ENODL9 (Early nodulin-like protein 9) in Arabidopsis thaliana

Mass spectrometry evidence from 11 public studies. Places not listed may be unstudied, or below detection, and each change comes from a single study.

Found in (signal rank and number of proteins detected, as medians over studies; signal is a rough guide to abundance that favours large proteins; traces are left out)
  root | #1700 of 7600 (3 studies, 1600 to 5000)
  leaf | #1700 of 3700 (1 study)
  whole plant | #2700 of 7500 (2 studies, 2500 to 2900)
  seedling | #3600 of 5800 (3 studies, 2700 to 3800)

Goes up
  rosettes of Arabidopsis thaliana Col-0 plants grown in 12 h light/12 h dark | 90 min twilight vs 0 min twilight in wild type | 2.7× (n=4)
  Arabidopsis thaliana Col-0 plants | carbon starvation vs control with carbon | 1.5× (n=4)
  Arabidopsis thaliana Col-0 plants | nitrogen starvation vs control with nitrogen | 3.2× (n=4)
  Arabidopsis thaliana plants | nitrogen starvation vs control with nitrogen, in atg5 knockout | 3.8× (n=4)
  Arabidopsis thaliana plants | nitrogen starvation vs control with nitrogen, in atg7 knockout | 2.5× (n=4)
  Arabidopsis thaliana plants | nitrogen starvation vs control with nitrogen, in atg8 nine-gene mutant | 2.1× (n=4)

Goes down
  leaves of 28-day-old Arabidopsis thaliana plants | pNHP1 line vs wild type | 1.8× (n=3)
  leaves of 28-day-old Arabidopsis thaliana plants | pNHP2 line vs wild type | 1.8× (n=3)
  Arabidopsis thaliana plants | carbon starvation vs control with carbon, in atg7 knockout | 2× (n=4)